**Plasmodium falciparum PF3D7_1025000 EF-hand calcium-binding domain-containing protein, putative**

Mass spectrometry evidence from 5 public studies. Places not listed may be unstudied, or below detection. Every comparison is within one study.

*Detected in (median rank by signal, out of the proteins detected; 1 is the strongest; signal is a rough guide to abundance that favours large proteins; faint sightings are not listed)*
  cultured cells; no. 680 of 3800 (2 studies)
  gametocytes; no. 830 of 4300 (1 study)
  cultured cells (Plasmodium falciparum with Homo sapiens); no. 660 of 2500 (1 study)
  asexual blood stage (Plasmodium falciparum with Homo sapiens); no. 1200 of 5900 (1 study)

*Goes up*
  GID1 knockout vs wild type [Plasmodium falciparum parasites in cultured human red blood cells, whole cell lysate]: 1.6x (n=5)
  GID2 knockout vs wild type [Plasmodium falciparum parasites in cultured human red blood cells, whole cell lysate]: 2.1x (n=5)

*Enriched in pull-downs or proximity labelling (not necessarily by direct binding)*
  PhIL1-BirA-GFP with biotin vs wild-type 3D7 with biotin [streptavidin pull-downs from Plasmodium falciparum PfPhIL1-BirA-GFP blood-stage parasites vs streptavidin pull-downs from Plasmodium falciparum 3D7 blood-stage parasites]: 3.7x (n=2)